== Serum metabolite changes in gallstone patients with the Liver-Gallbladder Damp-Heat syndrome versus healthy adults, positive-ion LC-MS ==

Serum from adults with gallstone disease classed under the traditional Chinese medicine syndrome 'Liver-Gallbladder Damp-Heat' was compared with serum from healthy volunteers. This syndrome is a symptom-based diagnostic pattern and is often linked to inflammatory presentations. Metabolites were profiled by untargeted reversed-phase LC with Orbitrap mass spectrometry in positive ion mode.

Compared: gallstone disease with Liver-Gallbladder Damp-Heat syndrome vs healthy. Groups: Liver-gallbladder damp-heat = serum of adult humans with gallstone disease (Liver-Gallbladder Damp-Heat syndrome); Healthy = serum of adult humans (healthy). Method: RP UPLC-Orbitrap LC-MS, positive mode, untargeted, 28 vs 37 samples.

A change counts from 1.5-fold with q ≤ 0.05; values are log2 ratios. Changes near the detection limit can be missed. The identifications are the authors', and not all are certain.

Of 162 compounds tested, 24 were higher and 30 lower in “Liver-gallbladder damp-heat” than in “Healthy”.

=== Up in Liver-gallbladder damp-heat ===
* Methionine sulfone | +1.8, 20/28 agree
* Spermidine | +1.6, 28/28 agree
* N-Acetylasparagine | +1.4, 22/28 agree
* N1-Acetylspermidine or N8-Acetylspermidine | +1.3, 24/28 agree
* S-Methylmethionine | +1.1, 26/28 agree
* Pyroglutamine | +1.1, 24/28 agree
* CAR 16:1 | +1.0, 27/28 agree
* Inosine | +1.0, 21/28 agree
* Leu-Pro | +1.0, 21/28 agree
* Spermine | +1.0, 22/28 agree
* gamma-Glutamylglutamic acid | +0.9, 23/28 agree
* Asp-Phe | +0.9, 24/28 agree
* N2,N2-Dimethylguanosine | +0.9, 23/28 agree
* Biliverdin | +0.8, 23/28 agree
* CAR 6:0 | +0.8, 26/28 agree
* CAR 6:0;O2 | +0.8, 20/28 agree
* 1-Methylnicotinamide | +0.8, 21/28 agree
* Ser-Leu | +0.8, 24/28 agree
* 2-Methylguanosine | +0.8, 24/28 agree
* CAR 18:1 | +0.7, 27/28 agree
* Cytidine | +0.7, 20/28 agree
* 1-Methylinosine | +0.7, 26/28 agree
* 4-Acetamidobutanoic acid | +0.6, 21/28 agree
* Trp-Glu | +0.6, 24/28 agree

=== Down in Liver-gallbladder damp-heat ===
* Theophylline | -5.3, 23/28 agree
* Piperine | -4.4, 25/28 agree
* Caffeine | -4.1, 26/28 agree
* Theobromine | -4.0, 22/28 agree
* Trigonelline | -2.3, 25/28 agree
* LPE P-18:0 | -1.4, 25/28 agree
* Ile-Val | -1.3, 24/28 agree
* LPE 18:1 | -1.2, 26/28 agree
* CAR 20:0 | -1.2, 25/28 agree
* 2-Aminooctanoic acid | -1.2, 23/28 agree
* LPE 20:3 | -1.1, 25/28 agree
* Phe-Trp | -1.1, 23/28 agree
* N-Acetylornithine | -1.1, 21/28 agree
* LPE P-18:1 | -1.0, 26/28 agree
* Tyr-Glu | -1.0, 25/28 agree
* 2-Oxoarginine | -1.0, 20/28 agree
* LPE 20:4 | -1.0, 26/28 agree
* 2-Aminonicotinic acid | -1.0, 22/28 agree
* LPC 17:0 | -0.9, 23/28 agree
* LPE P-16:0 | -0.8, 27/28 agree
* LPC 20:3 | -0.8, 23/28 agree
* Ile-Ile | -0.8, 24/28 agree
* Oleamide | -0.7, 27/28 agree
* LPE 18:0 | -0.7, 24/28 agree
* LPE 22:5 | -0.6, 21/28 agree
* Porphobilinogen | -0.6, 26/28 agree
* LPC 20:2 | -0.6, 23/28 agree
* CAR 9:0 | -0.6, 24/28 agree
* 5-Aminovaleric acid betaine | -0.6, 22/28 agree
* CAR 6:1 | -0.6, 24/28 agree

The polyamines spermidine, spermine and acetylspermidine are higher in patients, together with modified nucleosides such as N2,N2-dimethylguanosine, 2-methylguanosine and 1-methylinosine. Several ethanolamine lysophospholipids are lower. Theophylline, caffeine, theobromine, piperine and trigonelline are strongly reduced, which most likely reflects differences in diet between patients and volunteers rather than gallstone biology.